== Danio rerio Proteasome assembly chaperone 1 (psmg1) ==

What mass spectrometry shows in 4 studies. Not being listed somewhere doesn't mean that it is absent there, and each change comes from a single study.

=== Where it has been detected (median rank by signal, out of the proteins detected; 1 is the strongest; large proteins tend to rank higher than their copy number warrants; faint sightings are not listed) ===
- PAC2 cells: #1100 of 6400 (1 study)
- larval trunk: #2700 of 6800 (1 study)
- embryo: #3100 of 7700 (1 study)
- sperm: #3200 of 4700 (1 study)

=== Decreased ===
- zebrafish PAC2 embryonic cell line cultured cells; day 18 (early stationary phase) vs day 7 (mid-exponential phase): 1.6x (n=3)